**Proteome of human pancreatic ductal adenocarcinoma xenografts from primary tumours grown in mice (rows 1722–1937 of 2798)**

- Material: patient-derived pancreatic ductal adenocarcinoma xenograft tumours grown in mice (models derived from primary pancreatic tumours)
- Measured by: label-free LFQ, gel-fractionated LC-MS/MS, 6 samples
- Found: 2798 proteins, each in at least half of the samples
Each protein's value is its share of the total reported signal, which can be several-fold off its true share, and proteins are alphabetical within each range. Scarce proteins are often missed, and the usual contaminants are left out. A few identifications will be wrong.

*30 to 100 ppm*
- Proteasomal ubiquitin receptor ADRM1 (ADRM1) from Homo sapiens
- Delta-1-pyrroline-5-carboxylate dehydrogenase, mitochondrial (ALDH4A1) from Homo sapiens
- 4-trimethylaminobutyraldehyde dehydrogenase (Aldh9a1) from Mus musculus
- Annexin A6 (ANXA6) from Homo sapiens
- Rho GDP-dissociation inhibitor 2 (ARHGDIB) from Homo sapiens
- Plasma membrane calcium-transporting ATPase 1 (Atp2b1/Atp2b4) from Mus musculus
- Ataxin-2-like protein (ATXN2L) from Homo sapiens
- Zinc-alpha-2-glycoprotein (Azgp1) from Mus musculus
- UPF0598 protein C8orf82 (C8orf82) from Homo sapiens
- Calumenin (CALU) from Homo sapiens
- Carbonyl reductase [NADPH] 3 (Cbr3) from Mus musculus
- Coiled-coil domain-containing protein 124 (CCDC124) from Homo sapiens
- Complement decay-accelerating factor (CD55) from Homo sapiens
- UMP-CMP kinase (Cmpk1) from Mus musculus
- Cytochrome c oxidase assembly factor 6 homolog (COA6) from Homo sapiens
- Collagen alpha-1(XVIII) chain (Col18a1) from Mus musculus
- COMM domain-containing protein 2 (Commd2) from Mus musculus
- Coronin-7 (CORO7/PAM16) from Homo sapiens
- Serine/threonine-protein phosphatase CPPED1 (CPPED1) from Homo sapiens
- C-X-C motif chemokine 5 (CXCL5) from Homo sapiens
- Drebrin-like protein (DBNL) from Homo sapiens
- DnaJ homolog subfamily A member 3, mitochondrial (DNAJA3) from Homo sapiens
- Mitochondrial import inner membrane translocase subunit TIM14 (DNAJC19) from Homo sapiens
- Dipeptidyl peptidase 3 (Dpp3) from Mus musculus
- Cytoplasmic dynein 1 heavy chain 1 (Dync1h1) from Mus musculus
- Cytoplasmic dynein 1 light intermediate chain 1 (Dync1li1) from Mus musculus
- Enoyl-CoA delta isomerase 1, mitochondrial (Eci1) from Mus musculus
- ER membrane protein complex subunit 2 (EMC2) from Homo sapiens
- Enolase-phosphatase E1 (ENOPH1) from Homo sapiens
- Epidermal growth factor receptor kinase substrate 8 (EPS8) from Homo sapiens
- Fatty acid synthase (Fasn) from Mus musculus
- Fermitin family homolog 3 (Fermt3) from Mus musculus
- Peptidyl-prolyl cis-trans isomerase FKBP9 (Fkbp9) from Mus musculus
- Lysosomal alpha-glucosidase (Gaa) from Mus musculus
- Elongation factor G, mitochondrial (GFM1) from Homo sapiens
- Protein Gm21992 (Gm21992) from Mus musculus
- Guanine nucleotide-binding protein subunit alpha-11 (GNA11) from Homo sapiens
- Golgi SNAP receptor complex member 2 (GOSR2) from Homo sapiens
- Gasdermin-B (GSDMB) from Homo sapiens
- Glycogenin-1 (GYG1) from Homo sapiens
- Very-long-chain (3R)-3-hydroxyacyl-CoA dehydratase 3 (HACD3) from Homo sapiens
- Beta-hexosaminidase subunit alpha (HEXA) from Homo sapiens
- Heme oxygenase 2 (Hmox2) from Mus musculus
- Hematopoietic prostaglandin D synthase (Hpgds) from Mus musculus
- Interferon-induced 35 kDa protein (IFI35) from Homo sapiens
- Serine beta-lactamase-like protein LACTB, mitochondrial (LACTB) from Homo sapiens
- Laminin subunit alpha-3 (LAMA3) from Homo sapiens
- Alpha-2-macroglobulin receptor-associated protein (Lrpap1) from Mus musculus
- Leucine-rich repeat-containing protein 57 (LRRC57) from Homo sapiens
- Latent-transforming growth factor beta-binding protein 4 (Ltbp4) from Mus musculus
- Matrilysin (MMP7) from Homo sapiens
- Methylmalonyl-CoA mutase, mitochondrial (MMUT) from Homo sapiens
- Small ribosomal subunit protein mS23 (MRPS23) from Homo sapiens
- Metaxin-1 (MTX1) from Homo sapiens
- Alpha-N-acetylgalactosaminidase (Naga) from Mus musculus
- Serine/threonine-protein kinase Nek7 (NEK7) from Homo sapiens
- Deaminated glutathione amidase (NIT1) from Homo sapiens
- P2X purinoceptor 4 (P2rx4) from Mus musculus
- Presequence protease, mitochondrial (PITRM1) from Homo sapiens
- Rap1 GTPase-GDP dissociation stimulator 1 (RAP1GDS1) from Homo sapiens
- 2-iminobutanoate/2-iminopropanoate deaminase (Rida) from Mus musculus
- Protein SCO1 homolog, mitochondrial (SCO1) from Homo sapiens
- Protein transport protein Sec23A (Sec23a) from Mus musculus
- Methanethiol oxidase (Selenbp1/Selenbp2) from Mus musculus
- Sorting nexin-9 (SNX9) from Homo sapiens
- Talin-1 (TLN1) from Homo sapiens
- Transmembrane 9 superfamily member 4 (TM9SF4) from Homo sapiens
- Mitochondrial import receptor subunit TOM34 (TOMM34) from Homo sapiens
- Uroporphyrinogen decarboxylase (UROD) from Homo sapiens
- Vesicle transport through interaction with t-SNAREs homolog 1B (Vti1b) from Mus musculus
- 5'-3' exoribonuclease 2 (XRN2) from Homo sapiens
- Synaptobrevin homolog YKT6 (YKT6) from Homo sapiens

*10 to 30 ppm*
- ATP-binding cassette sub-family F member 1 (ABCF1) from Homo sapiens
- Costars family protein ABRACL (Abracl) from Mus musculus
- Acetyl-CoA carboxylase 1 (ACACA/ACACB) from Homo sapiens
- Short/branched chain specific acyl-CoA dehydrogenase, mitochondrial (ACADSB) from Homo sapiens
- Very long-chain specific acyl-CoA dehydrogenase, mitochondrial (Acadvl) from Mus musculus
- Angiotensin-converting enzyme (Ace/Ace3) from Mus musculus
- Adenylosuccinate lyase (ADSL) from Homo sapiens
- Glycogen debranching enzyme (AGL) from Homo sapiens
- Aldehyde dehydrogenase, dimeric NADP-preferring (ALDH3A1) from Homo sapiens
- N-acetylglucosamine-6-phosphate deacetylase (Amdhd2) from Mus musculus
- Rabankyrin-5 (Ankfy1) from Mus musculus
- MICOS complex subunit MIC26 (APOO) from Homo sapiens
- MICOS complex subunit MIC27 (APOOL) from Homo sapiens
- ADP-ribosylation factor GTPase-activating protein 1 (ARFGAP1) from Homo sapiens
- ADP-ribosylation factor GTPase-activating protein 2 (ARFGAP2) from Homo sapiens
- V-type proton ATPase subunit F (ATP6V1F) from Homo sapiens
- Brain acid soluble protein 1 (Basp1) from Mus musculus
- 2-oxoisovalerate dehydrogenase subunit alpha, mitochondrial (BCKDHA) from Homo sapiens
- Bcl-2-like protein 1 (BCL2L1) from Homo sapiens
- Bcl-2-associated transcription factor 1 (BCLAF1) from Homo sapiens
- Complement component 1 Q subcomponent-binding protein, mitochondrial (C1qbp) from Mus musculus
- Calpain small subunit 1 (Capns1/Capns2) from Mus musculus
- Caspase-6 (CASP6) from Homo sapiens
- Caspase-7 (CASP7) from Homo sapiens
- CD44 antigen (CD44) from Homo sapiens
- CDP-diacylglycerol--inositol 3-phosphatidyltransferase (CDIPT) from Homo sapiens
- Anamorsin (CIAPIN1) from Homo sapiens
- Claudin-18 (CLDN18) from Homo sapiens
- Chloride intracellular channel protein 4 (Clic4) from Mus musculus
- COX assembly mitochondrial protein homolog (CMC1) from Homo sapiens
- COP9 signalosome complex subunit 7a (COPS7A) from Homo sapiens
- Ubiquinone biosynthesis monooxygenase COQ6, mitochondrial (COQ6) from Homo sapiens
- Coronin-7 (Coro7) from Mus musculus
- Carboxypeptidase Q (Cpq) from Mus musculus
- Carnitine O-acetyltransferase (Crat) from Mus musculus
- Casein kinase II subunit alpha' (Csnk2a2) from Mus musculus
- Desmin (Des) from Mus musculus
- Dehydrogenase/reductase SDR family member 4 (Dhrs4) from Mus musculus
- Dehydrogenase/reductase SDR family member 4 (DHRS4/DHRS4L1) from Homo sapiens
- Dihydrolipoyllysine-residue acetyltransferase component of pyruvate dehydrogenase complex, mitochondrial (DLAT) from Homo sapiens
- Dipeptidyl peptidase 4 (DPP4) from Homo sapiens
- Dipeptidyl peptidase 2 (DPP7) from Homo sapiens
- Dihydropyrimidinase-related protein 2 (DPYSL2) from Homo sapiens
- Dual specificity protein phosphatase 23 (DUSP23) from Homo sapiens
- EH domain-containing protein 4 (EHD4) from Homo sapiens
- Zinc phosphodiesterase ELAC protein 2 (ELAC2) from Homo sapiens
- ELMO domain-containing protein 2 (ELMOD2) from Homo sapiens
- ER membrane protein complex subunit 1 (EMC1) from Homo sapiens
- Persulfide dioxygenase ETHE1, mitochondrial (Ethe1) from Mus musculus
- Exocyst complex component 4 (EXOC4) from Homo sapiens
- Exosome complex component CSL4 (EXOSC1) from Homo sapiens
- Exosome complex component RRP41 (EXOSC4) from Homo sapiens
- Filamin-binding LIM protein 1 (FBLIM1) from Homo sapiens
- Protein farnesyltransferase/geranylgeranyltransferase type-1 subunit alpha (FNTA) from Homo sapiens
- Polypeptide N-acetylgalactosaminyltransferase 2 (GALNT2) from Homo sapiens
- Guanine deaminase (GDA) from Homo sapiens
- Mannose-1-phosphate guanylyltransferase regulatory subunit alpha (Gmppa) from Mus musculus
- Glycerol-3-phosphate dehydrogenase [NAD(+)], cytoplasmic (GPD1) from Homo sapiens
- GDH/6PGL endoplasmic bifunctional protein (H6pd) from Mus musculus
- Hydroxyacylglutathione hydrolase, mitochondrial (HAGH) from Homo sapiens
- Heme oxygenase 1 (Hmox1) from Mus musculus
- Heme oxygenase 2 (HMOX2) from Homo sapiens
- Heterogeneous nuclear ribonucleoprotein A0 (Hnrnpa0) from Mus musculus
- Heterogeneous nuclear ribonucleoprotein M (Hnrnpm) from Mus musculus
- Hypoxanthine-guanine phosphoribosyltransferase (HPRT1) from Homo sapiens
- Heat shock protein HSP 90-alpha (Hsp90aa1) from Mus musculus
- Hypoxia up-regulated protein 1 (Hyou1) from Mus musculus
- Insulin-like growth factor-binding protein 4 (Igfbp4) from Mus musculus
- Interferon regulatory factor 2-binding protein 2 (IRF2BP2) from Homo sapiens
- Integrin beta-5 (Itgb5) from Mus musculus
- LEM domain-containing protein 2 (LEMD2) from Homo sapiens
- Phospholysine phosphohistidine inorganic pyrophosphate phosphatase (LHPP) from Homo sapiens
- Core histone macro-H2A.1 (Macroh2a1) from Mus musculus
- Mesencephalic astrocyte-derived neurotrophic factor (Manf) from Mus musculus
- NAD-dependent malic enzyme, mitochondrial (ME2) from Homo sapiens
- Methionine aminopeptidase 2 (METAP2) from Homo sapiens
- Large ribosomal subunit protein uL29m (MRPL47) from Homo sapiens
- Small ribosomal subunit protein uS2m (MRPS2) from Homo sapiens
- Myeloid-associated differentiation marker (Myadm) from Mus musculus
- Myosin-4 (MYH4) from Homo sapiens
- ATP-dependent (S)-NAD(P)H-hydrate dehydratase (NAXD) from Homo sapiens
- NADH dehydrogenase [ubiquinone] 1 alpha subcomplex subunit 3 (NDUFA3) from Homo sapiens
- NADH dehydrogenase [ubiquinone] 1 alpha subcomplex subunit 8 (Ndufa8) from Mus musculus
- NADH dehydrogenase [ubiquinone] 1 beta subcomplex subunit 9 (Ndufb9) from Mus musculus
- Adaptin ear-binding coat-associated protein 2 (NECAP2) from Homo sapiens
- Nidogen-1 (NID1) from Homo sapiens
- Neurolysin, mitochondrial (NLN) from Homo sapiens
- Nuclear protein localization protein 4 homolog (NPLOC4) from Homo sapiens
- Ribosyldihydronicotinamide dehydrogenase [quinone] (Nqo2) from Mus musculus
- 5'(3')-deoxyribonucleotidase, cytosolic type (Nt5c) from Mus musculus
- U8 snoRNA-decapping enzyme (Nudt16) from Mus musculus
- Nuclear pore complex protein Nup155 (NUP155) from Homo sapiens
- Nuclear pore membrane glycoprotein 210 (NUP210) from Homo sapiens
- Prolyl 4-hydroxylase subunit alpha-1 (P4HA1) from Homo sapiens
- Prolyl 4-hydroxylase subunit alpha-2 (P4ha2) from Mus musculus
- Protein PBDC1 (PBDC1) from Homo sapiens
- Programmed cell death protein 5 (Pdcd5) from Mus musculus
- Protein disulfide-isomerase A5 (Pdia5) from Mus musculus
- Xaa-Pro dipeptidase (Pepd) from Mus musculus
- Glycerol-3-phosphate phosphatase (PGP) from Homo sapiens
- Peptidyl-prolyl cis-trans isomerase NIMA-interacting 4 (PIN4) from Homo sapiens
- Peptidyl-prolyl cis-trans isomerase D (PPID) from Homo sapiens
- Protein phosphatase 1 regulatory subunit 14B (PPP1R14B/LIMK2) from Homo sapiens
- Protein kinase C delta type (PRKCD) from Homo sapiens
- Proteasome subunit beta type-4 (PSMB4) from Homo sapiens
- Polypyrimidine tract-binding protein 1 (Ptbp1/Ptprb) from Mus musculus
- Ras-related protein Rab-13 (RAB13) from Homo sapiens
- Ras-related protein Rab-32 (Rab32) from Mus musculus
- Phosphatidylinositol-3-phosphatase SAC1 (SACM1L) from Homo sapiens
- Sterile alpha motif domain-containing protein 9 (SAMD9) from Homo sapiens
- Secretory carrier-associated membrane protein 3 (SCAMP3) from Homo sapiens
- Succinate dehydrogenase [ubiquinone] iron-sulfur subunit, mitochondrial (Sdhb) from Mus musculus
- Succinate dehydrogenase cytochrome b560 subunit, mitochondrial (SDHC) from Homo sapiens
- Protein transport protein Sec16A (SEC16A) from Homo sapiens
- Septin-9 (Septin9) from Mus musculus
- Protein Serpinb9 (Serpinb9) from Mus musculus
- Small glutamine-rich tetratricopeptide repeat-containing protein alpha (Sgta) from Mus musculus
- Mitochondrial glutamate carrier 1 (SLC25A22) from Homo sapiens
- Sodium- and chloride-dependent neutral and basic amino acid transporter B(0+) (SLC6A14) from Homo sapiens
- Sorting nexin-27 (Snx27) from Mus musculus
- Spectrin beta chain, non-erythrocytic 2 (SPTBN2) from Homo sapiens
- Double-stranded RNA-binding protein Staufen homolog 1 (STAU1) from Homo sapiens
- Striatin (STRN) from Homo sapiens
- Syntaxin-12 (STX12) from Homo sapiens
- Syntaxin-8 (Stx8) from Mus musculus
- Transcription elongation factor SPT5 (SUPT5H) from Homo sapiens
- Tapasin (TAPBP) from Homo sapiens
- Thrombospondin-1 (THBS1) from Homo sapiens
- Thimet oligopeptidase (Thop1) from Mus musculus
- Protein lifeguard 3 (TMBIM1) from Homo sapiens
- Transmembrane protein 256 (TMEM256) from Homo sapiens
- Lamina-associated polypeptide 2, isoforms beta/delta/epsilon/gamma (Tmpo) from Mus musculus
- Torsin-1A-interacting protein 1 (Tor1aip1) from Mus musculus
- Tumor protein D54 (Tpd52l2) from Mus musculus
- Cdc42-interacting protein 4 (TRIP10) from Homo sapiens
- Ubiquitin/ISG15-conjugating enzyme E2 L6 (UBE2L6) from Homo sapiens
- Ubiquitin recognition factor in ER-associated degradation protein 1 (Ufd1) from Mus musculus
- UDP-glucuronosyltransferase 1A10 (UGT1A10/UGT1A8/UGT1A7/…) from Homo sapiens
- Protein unc-45 homolog A (UNC45A) from Homo sapiens
- General vesicular transport factor p115 (Uso1) from Mus musculus
- Ubiquitin carboxyl-terminal hydrolase 47 (USP47) from Homo sapiens
- Protein VAC14 homolog (VAC14) from Homo sapiens
- Vacuolar protein sorting-associated protein 35 (VPS35) from Homo sapiens
- Zinc finger protein-like 1 (ZFPL1) from Homo sapiens